Title: Ig-like domain-containing protein (VSIG10L), Gallus gallus [A0A1L1RZC3]

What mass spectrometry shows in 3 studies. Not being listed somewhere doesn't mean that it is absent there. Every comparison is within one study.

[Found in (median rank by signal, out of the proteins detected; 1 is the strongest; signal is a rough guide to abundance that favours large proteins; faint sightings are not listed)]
- bursa of Fabricius (Gallus gallus with Reticuloendotheliosis virus) | rank 3600 of 5600 (1 study)

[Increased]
- chondrogenic micromass cultures from chicken embryonic limb bud chondroprogenitor cells; day 15 vs day 1 of chondrogenic culture: quantified only in Day 15 (n=3)
- chondrogenic micromass cultures from chicken embryonic limb bud chondroprogenitor cells; day 6 vs day 1 of chondrogenic culture: quantified only in Day 6 (n=3)

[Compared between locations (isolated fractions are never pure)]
- Gallus gallus embryo cells; migrasomes (collagen) vs cell body: 4.8x higher (n=3)
- Gallus gallus embryo cells; migrasomes (trypsin) vs cell body: 3.8x higher (n=2)